# S100G (Protein S100-G) in Sus scrofa [P02632]

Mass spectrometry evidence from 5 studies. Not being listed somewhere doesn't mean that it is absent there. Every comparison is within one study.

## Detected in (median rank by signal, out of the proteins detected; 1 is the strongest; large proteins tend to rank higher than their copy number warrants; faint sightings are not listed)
jejunum — rank 11 of 1300 (1 study)
duodenum — rank 31 of 3500 (1 study)
stomach pylorus — rank 59 of 3000 (1 study)
jejunum (Sus scrofa domesticus with Porcine epidemic diarrhea virus) — rank 120 of 1300 (1 study)
liver — rank 400 of 5600 (1 study)
proximal colon — rank 620 of 3500 (1 study)
cecum — rank 1300 of 3500 (1 study)
jejunum — rank 1500 of 3500 (1 study)
endometrium — rank 2900 of 5100 (1 study)
pancreas — rank 4500 of 6900 (1 study)

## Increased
born to hyperglycemic mothers vs born to normoglycemic mothers [liver of 3-day-old wild-type piglets]: 2.7-fold (n=9)

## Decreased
PEDV infection vs uninfected control [jejunum of 7-day-old piglets]: 7.4-fold (n=7)